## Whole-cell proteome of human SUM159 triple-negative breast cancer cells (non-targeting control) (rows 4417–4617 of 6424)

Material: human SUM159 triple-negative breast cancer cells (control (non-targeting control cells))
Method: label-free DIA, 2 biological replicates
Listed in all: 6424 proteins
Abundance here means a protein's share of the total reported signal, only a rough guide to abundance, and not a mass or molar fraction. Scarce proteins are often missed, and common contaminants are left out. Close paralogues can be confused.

{"Gene": "GTSE1", "Protein name": "G2 and S phase-expressed protein 1", "Amount (ppm)": 11}
{"Gene": "ZNF106", "Protein name": "Zinc finger protein 106", "Amount (ppm)": 11}
{"Gene": "TBP", "Protein name": "TATA-box-binding protein", "Amount (ppm)": 11}
{"Gene": "IDH3B", "Protein name": "Isocitrate dehydrogenase [NAD] subunit beta, mitochondrial", "Amount (ppm)": 11}
{"Gene": "KIF16B", "Protein name": "Kinesin-like protein KIF16B", "Amount (ppm)": 11}
{"Gene": "PROSER1", "Protein name": "Proline and serine-rich protein 1", "Amount (ppm)": 11}
{"Gene": "TICAM1", "Protein name": "TIR domain-containing adapter molecule 1", "Amount (ppm)": 11}
{"Gene": "TPD52L1", "Protein name": "Tumor protein D53", "Amount (ppm)": 11}
{"Gene": "PEX6", "Protein name": "Peroxisomal ATPase PEX6", "Amount (ppm)": 11}
{"Gene": "MRPL34", "Protein name": "Large ribosomal subunit protein bL34m", "Amount (ppm)": 11}
{"Gene": "GMPR", "Protein name": "GMP reductase 1", "Amount (ppm)": 11}
{"Gene": "CRIPT", "Protein name": "Cysteine-rich PDZ-binding protein", "Amount (ppm)": 11}
{"Gene": "JPH1", "Protein name": "Junctophilin-1", "Amount (ppm)": 11}
{"Gene": "ZSWIM8", "Protein name": "Zinc finger SWIM domain-containing protein 8", "Amount (ppm)": 11}
{"Gene": "BLTP3A", "Protein name": "Bridge-like lipid transfer protein family member 3A", "Amount (ppm)": 11}
{"Gene": "RILPL1", "Protein name": "RILP-like protein 1", "Amount (ppm)": 11}
{"Gene": "FBXO3", "Protein name": "F-box only protein 3", "Amount (ppm)": 11}
{"Gene": "LGALS3", "Protein name": "Galectin-3", "Amount (ppm)": 11}
{"Gene": "TK2", "Protein name": "Thymidine kinase 2, mitochondrial", "Amount (ppm)": 11}
{"Gene": "LRRC20", "Protein name": "Leucine-rich repeat-containing protein 20", "Amount (ppm)": 11}
{"Gene": "WDCP", "Protein name": "WD repeat and coiled-coil-containing protein", "Amount (ppm)": 11}
{"Gene": "WDR91", "Protein name": "WD repeat-containing protein 91", "Amount (ppm)": 11}
{"Gene": "FTH1", "Protein name": "Ferritin heavy chain", "Amount (ppm)": 11}
{"Gene": "PCGF2", "Protein name": "Polycomb group RING finger protein 2", "Amount (ppm)": 11}
{"Gene": "RAB11FIP5", "Protein name": "Rab11 family-interacting protein 5", "Amount (ppm)": 11}
{"Gene": "HMCES", "Protein name": "Abasic site processing protein HMCES", "Amount (ppm)": 11}
{"Gene": "NSD1", "Protein name": "Histone-lysine N-methyltransferase, H3 lysine-36 specific", "Amount (ppm)": 11}
{"Gene": "DYNC2H1", "Protein name": "Cytoplasmic dynein 2 heavy chain 1", "Amount (ppm)": 11}
{"Gene": "EP400P1", "Protein name": "Putative EP400-like protein", "Amount (ppm)": 11}
{"Gene": "N4BP1", "Protein name": "NEDD4-binding protein 1", "Amount (ppm)": 11}
{"Gene": "MSL1", "Protein name": "Male-specific lethal 1 homolog", "Amount (ppm)": 11}
{"Gene": "FANCE", "Protein name": "Fanconi anemia group E protein", "Amount (ppm)": 11}
{"Gene": "KCNMA1", "Protein name": "Calcium-activated potassium channel subunit alpha-1", "Amount (ppm)": 11}
{"Gene": "TENM3", "Protein name": "Teneurin-3", "Amount (ppm)": 11}
{"Gene": "CBS", "Protein name": "Cystathionine beta-synthase", "Amount (ppm)": 11}
{"Gene": "WDR59", "Protein name": "GATOR2 complex protein WDR59", "Amount (ppm)": 11}
{"Gene": "SARS2", "Protein name": "Serine--tRNA ligase, mitochondrial", "Amount (ppm)": 11}
{"Gene": "SREK1IP1", "Protein name": "Protein SREK1IP1", "Amount (ppm)": 11}
{"Gene": "XRCC3", "Protein name": "DNA repair protein XRCC3", "Amount (ppm)": 11}
{"Gene": "ALG2", "Protein name": "Alpha-1,3/1,6-mannosyltransferase ALG2", "Amount (ppm)": 11}
{"Gene": "ABCB6", "Protein name": "ATP-binding cassette sub-family B member 6", "Amount (ppm)": 11}
{"Gene": "DOCK9", "Protein name": "Dedicator of cytokinesis protein 9", "Amount (ppm)": 11}
{"Gene": "HECW2", "Protein name": "E3 ubiquitin-protein ligase HECW2", "Amount (ppm)": 11}
{"Gene": "C7orf25", "Protein name": "UPF0415 protein C7orf25", "Amount (ppm)": 11}
{"Gene": "CRLF3", "Protein name": "Cytokine receptor-like factor 3", "Amount (ppm)": 11}
{"Gene": "ADAT3", "Protein name": "Probable inactive tRNA-specific adenosine deaminase-like protein 3", "Amount (ppm)": 11}
{"Gene": "XRCC4", "Protein name": "DNA repair protein XRCC4", "Amount (ppm)": 11}
{"Gene": "NRBP2", "Protein name": "Nuclear receptor-binding protein 2", "Amount (ppm)": 11}
{"Gene": "CYB5R4", "Protein name": "Cytochrome b5 reductase 4", "Amount (ppm)": 11}
{"Gene": "POLG2", "Protein name": "DNA polymerase subunit gamma-2", "Amount (ppm)": 10}
{"Gene": "MED29", "Protein name": "Mediator of RNA polymerase II transcription subunit 29", "Amount (ppm)": 10}
{"Gene": "ZCCHC9", "Protein name": "Zinc finger CCHC domain-containing protein 9", "Amount (ppm)": 10}
{"Gene": "SMG6", "Protein name": "Telomerase-binding protein EST1A", "Amount (ppm)": 10}
{"Gene": "CDK8", "Protein name": "Cyclin-dependent kinase 8", "Amount (ppm)": 10}
{"Gene": "MZT2B", "Protein name": "Mitotic-spindle organizing protein 2B", "Amount (ppm)": 10}
{"Gene": "BRCA1", "Protein name": "Breast cancer type 1 susceptibility protein", "Amount (ppm)": 10}
{"Gene": "PDCD4", "Protein name": "Programmed cell death protein 4", "Amount (ppm)": 10}
{"Gene": "CDK10", "Protein name": "Cyclin-dependent kinase 10", "Amount (ppm)": 10}
{"Gene": "KCTD18", "Protein name": "BTB/POZ domain-containing protein KCTD18", "Amount (ppm)": 10}
{"Gene": "MARS2", "Protein name": "Methionine--tRNA ligase, mitochondrial", "Amount (ppm)": 10}
{"Gene": "MSL2", "Protein name": "E3 ubiquitin-protein ligase MSL2", "Amount (ppm)": 10}
{"Gene": "PHF21A", "Protein name": "PHD finger protein 21A", "Amount (ppm)": 10}
{"Gene": "POLR2I", "Protein name": "DNA-directed RNA polymerase II subunit RPB9", "Amount (ppm)": 10}
{"Gene": "CFAP298", "Protein name": "Cilia- and flagella-associated protein 298", "Amount (ppm)": 10}
{"Gene": "TNFAIP3", "Protein name": "Tumor necrosis factor alpha-induced protein 3", "Amount (ppm)": 10}
{"Gene": "MTFR1", "Protein name": "Mitochondrial fission regulator 1", "Amount (ppm)": 10}
{"Gene": "KATNB1", "Protein name": "Katanin p80 WD40 repeat-containing subunit B1", "Amount (ppm)": 10}
{"Gene": "ARHGAP21", "Protein name": "Rho GTPase-activating protein 21", "Amount (ppm)": 10}
{"Gene": "PRKAG2", "Protein name": "5'-AMP-activated protein kinase subunit gamma-2", "Amount (ppm)": 10}
{"Gene": "SEL1L", "Protein name": "Protein sel-1 homolog 1", "Amount (ppm)": 10}
{"Gene": "FLAD1", "Protein name": "FAD synthase", "Amount (ppm)": 10}
{"Gene": "WBP2", "Protein name": "WW domain-binding protein 2", "Amount (ppm)": 10}
{"Gene": "RARS2", "Protein name": "Probable arginine--tRNA ligase, mitochondrial", "Amount (ppm)": 10}
{"Gene": "PRAG1", "Protein name": "Inactive tyrosine-protein kinase PRAG1", "Amount (ppm)": 10}
{"Gene": "TOM1", "Protein name": "Target of Myb1 membrane trafficking protein", "Amount (ppm)": 10}
{"Gene": "RPS6KC1", "Protein name": "Ribosomal protein S6 kinase delta-1", "Amount (ppm)": 10}
{"Gene": "CHST14", "Protein name": "Carbohydrate sulfotransferase 14", "Amount (ppm)": 10}
{"Gene": "E2F3", "Protein name": "Transcription factor E2F3", "Amount (ppm)": 10}
{"Gene": "SSH1", "Protein name": "Protein phosphatase Slingshot homolog 1", "Amount (ppm)": 10}
{"Gene": "AP4M1", "Protein name": "AP-4 complex subunit mu-1", "Amount (ppm)": 10}
{"Gene": "ZBTB11", "Protein name": "Zinc finger and BTB domain-containing protein 11", "Amount (ppm)": 10}
{"Gene": "JMJD4", "Protein name": "2-oxoglutarate and iron-dependent oxygenase JMJD4", "Amount (ppm)": 10}
{"Gene": "PCIF1", "Protein name": "mRNA (2'-O-methyladenosine-N(6)-)-methyltransferase", "Amount (ppm)": 10}
{"Gene": "CABIN1", "Protein name": "Calcineurin-binding protein cabin-1", "Amount (ppm)": 10}
{"Gene": "PI4K2B", "Protein name": "Phosphatidylinositol 4-kinase type 2-beta", "Amount (ppm)": 10}
{"Gene": "FHIP2A", "Protein name": "FHF complex subunit HOOK interacting protein 2A", "Amount (ppm)": 10}
{"Gene": "HOXC8", "Protein name": "Homeobox protein Hox-C8", "Amount (ppm)": 10}
{"Gene": "L3MBTL2", "Protein name": "Lethal(3)malignant brain tumor-like protein 2", "Amount (ppm)": 10}
{"Gene": "UPRT", "Protein name": "Uracil phosphoribosyltransferase homolog", "Amount (ppm)": 10}
{"Gene": "SIAH1", "Protein name": "E3 ubiquitin-protein ligase SIAH1", "Amount (ppm)": 10}
{"Gene": "DBR1", "Protein name": "Lariat debranching enzyme", "Amount (ppm)": 10}
{"Gene": "ZMAT2", "Protein name": "Zinc finger matrin-type protein 2", "Amount (ppm)": 10}
{"Gene": "DNAJC11", "Protein name": "DnaJ homolog subfamily C member 11", "Amount (ppm)": 10}
{"Gene": "CEP170B", "Protein name": "Centrosomal protein of 170 kDa protein B", "Amount (ppm)": 10}
{"Gene": "GRPEL2", "Protein name": "GrpE protein homolog 2, mitochondrial", "Amount (ppm)": 10}
{"Gene": "HJURP", "Protein name": "Holliday junction recognition protein", "Amount (ppm)": 10}
{"Gene": "PKN1", "Protein name": "Serine/threonine-protein kinase N1", "Amount (ppm)": 10}
{"Gene": "THAP11", "Protein name": "THAP domain-containing protein 11", "Amount (ppm)": 10}
{"Gene": "CIC", "Protein name": "Protein capicua homolog", "Amount (ppm)": 10}
{"Gene": "FOXC1", "Protein name": "Forkhead box protein C1", "Amount (ppm)": 10}
{"Gene": "SGPP1", "Protein name": "Sphingosine-1-phosphate phosphatase 1", "Amount (ppm)": 10}
{"Gene": "PEX11B", "Protein name": "Peroxisomal membrane protein 11B", "Amount (ppm)": 10}
{"Gene": "ASAP2", "Protein name": "Arf-GAP with SH3 domain, ANK repeat and PH domain-containing protein 2", "Amount (ppm)": 10}
{"Gene": "KANSL3", "Protein name": "KAT8 regulatory NSL complex subunit 3", "Amount (ppm)": 10}
{"Gene": "METTL14", "Protein name": "N(6)-adenosine-methyltransferase non-catalytic subunit METTL14", "Amount (ppm)": 10}
{"Gene": "GATD3", "Protein name": "Glutamine amidotransferase-like class 1 domain-containing protein 3, mitochondrial", "Amount (ppm)": 10}
{"Gene": "NCOA7", "Protein name": "Nuclear receptor coactivator 7", "Amount (ppm)": 10}
{"Gene": "KCTD3", "Protein name": "BTB/POZ domain-containing protein KCTD3", "Amount (ppm)": 10}
{"Gene": "MEF2A", "Protein name": "Myocyte-specific enhancer factor 2A", "Amount (ppm)": 10}
{"Gene": "TBL1X", "Protein name": "F-box-like/WD repeat-containing protein TBL1X", "Amount (ppm)": 10}
{"Gene": "SMYD3", "Protein name": "Histone-lysine N-methyltransferase SMYD3", "Amount (ppm)": 10}
{"Gene": "KNL1", "Protein name": "Outer kinetochore KNL1 complex subunit KNL1", "Amount (ppm)": 10}
{"Gene": "PPP1R3D", "Protein name": "Protein phosphatase 1 regulatory subunit 3D", "Amount (ppm)": 10}
{"Gene": "BNIP1", "Protein name": "Vesicle transport protein SEC20", "Amount (ppm)": 10}
{"Gene": "TBPL1", "Protein name": "TATA box-binding protein-like 1", "Amount (ppm)": 10}
{"Gene": "METTL2B", "Protein name": "tRNA N(3)-cytidine methyltransferase METTL2B", "Amount (ppm)": 10}
{"Gene": "ENO2", "Protein name": "Gamma-enolase", "Amount (ppm)": 9.9}
{"Gene": "ERCC1", "Protein name": "DNA excision repair protein ERCC-1", "Amount (ppm)": 9.9}
{"Gene": "BCOR", "Protein name": "BCL-6 corepressor", "Amount (ppm)": 9.9}
{"Gene": "DCBLD1", "Protein name": "Discoidin, CUB and LCCL domain-containing protein 1", "Amount (ppm)": 9.9}
{"Gene": "STK3", "Protein name": "Serine/threonine-protein kinase 3", "Amount (ppm)": 9.9}
{"Gene": "DDHD1", "Protein name": "Phospholipase DDHD1", "Amount (ppm)": 9.9}
{"Gene": "MECP2", "Protein name": "Methyl-CpG-binding protein 2", "Amount (ppm)": 9.9}
{"Gene": "DDX43", "Protein name": "Probable ATP-dependent RNA helicase DDX43", "Amount (ppm)": 9.9}
{"Gene": "AFTPH", "Protein name": "Aftiphilin", "Amount (ppm)": 9.9}
{"Gene": "TRAFD1", "Protein name": "TRAF-type zinc finger domain-containing protein 1", "Amount (ppm)": 9.9}
{"Gene": "OXNAD1", "Protein name": "Oxidoreductase NAD-binding domain-containing protein 1", "Amount (ppm)": 9.9}
{"Gene": "LYPLA2", "Protein name": "Acyl-protein thioesterase 2", "Amount (ppm)": 9.9}
{"Gene": "MGAT2", "Protein name": "Alpha-1,6-mannosyl-glycoprotein 2-beta-N-acetylglucosaminyltransferase", "Amount (ppm)": 9.9}
{"Gene": "LARP1B", "Protein name": "La-related protein 1B", "Amount (ppm)": 9.9}
{"Gene": "CEP76", "Protein name": "Centrosomal protein of 76 kDa", "Amount (ppm)": 9.9}
{"Gene": "CRYBG3", "Protein name": "Very large A-kinase anchor protein", "Amount (ppm)": 9.8}
{"Gene": "L2HGDH", "Protein name": "L-2-hydroxyglutarate dehydrogenase, mitochondrial", "Amount (ppm)": 9.8}
{"Gene": "SP110", "Protein name": "Sp110 nuclear body protein", "Amount (ppm)": 9.8}
{"Gene": "CDC37L1", "Protein name": "Hsp90 co-chaperone Cdc37-like 1", "Amount (ppm)": 9.8}
{"Gene": "FMNL3", "Protein name": "Formin-like protein 3", "Amount (ppm)": 9.8}
{"Gene": "ORC1", "Protein name": "Origin recognition complex subunit 1", "Amount (ppm)": 9.8}
{"Gene": "UBE2H", "Protein name": "Ubiquitin-conjugating enzyme E2 H", "Amount (ppm)": 9.8}
{"Gene": "PIK3CA", "Protein name": "Phosphatidylinositol 4,5-bisphosphate 3-kinase catalytic subunit alpha isoform", "Amount (ppm)": 9.8}
{"Gene": "CEP192", "Protein name": "Centrosomal protein of 192 kDa", "Amount (ppm)": 9.8}
{"Gene": "MTO1", "Protein name": "5-taurinomethyluridine-[tRNA] synthase subunit MTO1, mitochondrial", "Amount (ppm)": 9.8}
{"Gene": "RRN3", "Protein name": "RNA polymerase I-specific transcription initiation factor RRN3", "Amount (ppm)": 9.8}
{"Gene": "TBC1D22B", "Protein name": "TBC1 domain family member 22B", "Amount (ppm)": 9.8}
{"Gene": "CENPN", "Protein name": "Centromere protein N", "Amount (ppm)": 9.8}
{"Gene": "RAB27B", "Protein name": "Ras-related protein Rab-27B", "Amount (ppm)": 9.8}
{"Gene": "LCMT2", "Protein name": "tRNA wybutosine-synthesizing protein 4", "Amount (ppm)": 9.8}
{"Gene": "ZNF827", "Protein name": "Zinc finger protein 827", "Amount (ppm)": 9.8}
{"Gene": "SELENOS", "Protein name": "Selenoprotein S", "Amount (ppm)": 9.8}
{"Gene": "ALG1", "Protein name": "Chitobiosyldiphosphodolichol beta-mannosyltransferase", "Amount (ppm)": 9.8}
{"Gene": "BRMS1L", "Protein name": "Breast cancer metastasis-suppressor 1-like protein", "Amount (ppm)": 9.7}
{"Gene": "ERF", "Protein name": "ETS domain-containing transcription factor ERF", "Amount (ppm)": 9.7}
{"Gene": "ZNF280D", "Protein name": "Zinc finger protein 280D", "Amount (ppm)": 9.7}
{"Gene": "TRAF3", "Protein name": "TNF receptor-associated factor 3", "Amount (ppm)": 9.7}
{"Gene": "MSTO1", "Protein name": "Protein misato homolog 1", "Amount (ppm)": 9.7}
{"Gene": "PLEKHA5", "Protein name": "Pleckstrin homology domain-containing family A member 5", "Amount (ppm)": 9.7}
{"Gene": "MRPL28", "Protein name": "Large ribosomal subunit protein bL28m", "Amount (ppm)": 9.7}
{"Gene": "MBD4", "Protein name": "Methyl-CpG-binding domain protein 4", "Amount (ppm)": 9.7}
{"Gene": "MAD2L2", "Protein name": "Mitotic spindle assembly checkpoint protein MAD2B", "Amount (ppm)": 9.7}
{"Gene": "DHCR24", "Protein name": "Delta(24)-sterol reductase", "Amount (ppm)": 9.7}
{"Gene": "RABGAP1L", "Protein name": "Rab GTPase-activating protein 1-like", "Amount (ppm)": 9.7}
{"Gene": "ANKLE2", "Protein name": "Ankyrin repeat and LEM domain-containing protein 2", "Amount (ppm)": 9.6}
{"Gene": "FIZ1", "Protein name": "Flt3-interacting zinc finger protein 1", "Amount (ppm)": 9.6}
{"Gene": "RC3H1", "Protein name": "Roquin-1", "Amount (ppm)": 9.6}
{"Gene": "SPIRE1", "Protein name": "Protein spire homolog 1", "Amount (ppm)": 9.6}
{"Gene": "LENG8", "Protein name": "Leukocyte receptor cluster member 8", "Amount (ppm)": 9.6}
{"Gene": "GALNS", "Protein name": "N-acetylgalactosamine-6-sulfatase", "Amount (ppm)": 9.6}
{"Gene": "MYSM1", "Protein name": "Deubiquitinase MYSM1", "Amount (ppm)": 9.6}
{"Gene": "UNK", "Protein name": "RING finger protein unkempt homolog", "Amount (ppm)": 9.6}
{"Gene": "R3HCC1L", "Protein name": "Coiled-coil domain-containing protein R3HCC1L", "Amount (ppm)": 9.6}
{"Gene": "CRTC2", "Protein name": "CREB-regulated transcription coactivator 2", "Amount (ppm)": 9.6}
{"Gene": "PARP9", "Protein name": "Protein mono-ADP-ribosyltransferase PARP9", "Amount (ppm)": 9.6}
{"Gene": "PRKACB", "Protein name": "cAMP-dependent protein kinase catalytic subunit beta", "Amount (ppm)": 9.6}
{"Gene": "SUN1", "Protein name": "SUN domain-containing protein 1", "Amount (ppm)": 9.6}
{"Gene": "ALDH4A1", "Protein name": "Delta-1-pyrroline-5-carboxylate dehydrogenase, mitochondrial", "Amount (ppm)": 9.6}
{"Gene": "SEMA3C", "Protein name": "Semaphorin-3C", "Amount (ppm)": 9.6}
{"Gene": "KIF18A", "Protein name": "Kinesin-like protein KIF18A", "Amount (ppm)": 9.6}
{"Gene": "NPRL3", "Protein name": "GATOR1 complex protein NPRL3", "Amount (ppm)": 9.6}
{"Gene": "NFIB", "Protein name": "Nuclear factor 1 B-type", "Amount (ppm)": 9.6}
{"Gene": "DSP", "Protein name": "Desmoplakin", "Amount (ppm)": 9.6}
{"Gene": "GTF2E1", "Protein name": "General transcription factor IIE subunit 1", "Amount (ppm)": 9.6}
{"Gene": "DBI", "Protein name": "Acyl-CoA-binding protein", "Amount (ppm)": 9.6}
{"Gene": "NDUFA2", "Protein name": "NADH dehydrogenase [ubiquinone] 1 alpha subcomplex subunit 2", "Amount (ppm)": 9.5}
{"Gene": "AGAP1", "Protein name": "Arf-GAP with GTPase, ANK repeat and PH domain-containing protein 1", "Amount (ppm)": 9.5}
{"Gene": "STAT2", "Protein name": "Signal transducer and activator of transcription 2", "Amount (ppm)": 9.5}
{"Gene": "TUBB4A", "Protein name": "Tubulin beta-4A chain", "Amount (ppm)": 9.5}
{"Gene": "PLA2G4A", "Protein name": "Cytosolic phospholipase A2", "Amount (ppm)": 9.5}
{"Gene": "SEPSECS", "Protein name": "O-phosphoseryl-tRNA(Sec) selenium transferase", "Amount (ppm)": 9.5}
{"Gene": "RFX2", "Protein name": "DNA-binding protein RFX2", "Amount (ppm)": 9.5}
{"Gene": "ARHGEF11", "Protein name": "Rho guanine nucleotide exchange factor 11", "Amount (ppm)": 9.5}
{"Gene": "VWA8", "Protein name": "von Willebrand factor A domain-containing protein 8", "Amount (ppm)": 9.5}
{"Gene": "BRMS1", "Protein name": "Breast cancer metastasis-suppressor 1", "Amount (ppm)": 9.5}
{"Gene": "WDR24", "Protein name": "GATOR2 complex protein WDR24", "Amount (ppm)": 9.5}
{"Gene": "UBAC2", "Protein name": "Ubiquitin-associated domain-containing protein 2", "Amount (ppm)": 9.5}
{"Gene": "MUS81", "Protein name": "Structure-specific endonuclease subunit MUS81", "Amount (ppm)": 9.5}
{"Gene": "PUM2", "Protein name": "Pumilio homolog 2", "Amount (ppm)": 9.4}
{"Gene": "SHKBP1", "Protein name": "SH3KBP1-binding protein 1", "Amount (ppm)": 9.4}
{"Gene": "DENND4B", "Protein name": "DENN domain-containing protein 4B", "Amount (ppm)": 9.4}
{"Gene": "RWDD1", "Protein name": "RWD domain-containing protein 1", "Amount (ppm)": 9.4}
{"Gene": "ZKSCAN1", "Protein name": "Zinc finger protein with KRAB and SCAN domains 1", "Amount (ppm)": 9.4}
{"Gene": "BRPF1", "Protein name": "Peregrin", "Amount (ppm)": 9.4}
{"Gene": "TAF3", "Protein name": "Transcription initiation factor TFIID subunit 3", "Amount (ppm)": 9.4}